**STX3 – Syntaxin 3 in Sus scrofa**

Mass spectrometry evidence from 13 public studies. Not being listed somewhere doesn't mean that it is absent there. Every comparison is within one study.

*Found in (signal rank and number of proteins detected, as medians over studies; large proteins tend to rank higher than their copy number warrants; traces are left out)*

* IPEC-J2 cells: #1100 of 2000 (1 study)
* pituitary gland: #2000 of 6400 (1 study)
* kidney: #1500 of 3300 (1 study)
* IPEC-J2 cells (Sus scrofa with Salmonella enterica): #1200 of 2100 (1 study)
* endometrium: #1900 of 5100 (1 study)
* lung: #2600 of 4600 (1 study)
* pancreatic ductal organoids: #4000 of 8300 (1 study)
* anterior pituitary cells: #4300 of 6400 (1 study)
* lung: #4300 of 6100 (1 study)

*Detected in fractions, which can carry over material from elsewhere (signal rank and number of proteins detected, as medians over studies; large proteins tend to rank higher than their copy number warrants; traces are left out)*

* gastric parietal cells, tubulovesicles: #100 of 2400 (1 study)
* seminal plasma, extracellular vesicles: #89 of 1500 (4 studies, 68 to 120)
* gastric parietal cells, stimulation-associated vesicles: #300 of 2400 (1 study)